== rCG_57450 RCG57450, Rattus norvegicus [A6JH59] ==

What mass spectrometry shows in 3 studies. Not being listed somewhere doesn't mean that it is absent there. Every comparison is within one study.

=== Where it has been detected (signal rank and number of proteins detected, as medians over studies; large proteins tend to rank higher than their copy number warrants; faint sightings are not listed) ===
* cardiomyocyte-neuron co-culture — no. 810 of 2500 (1 study)
* visual cortex — no. 740 of 1900 (1 study)

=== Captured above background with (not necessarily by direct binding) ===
* wild-type 14-3-3 pull-down vs K49E mutant 14-3-3 pull-down, both with vehicle — GST-14-3-3 epsilon pull-downs from cortical neuron lysate of embryonic rats — quantified only in WT vehicle (n=3)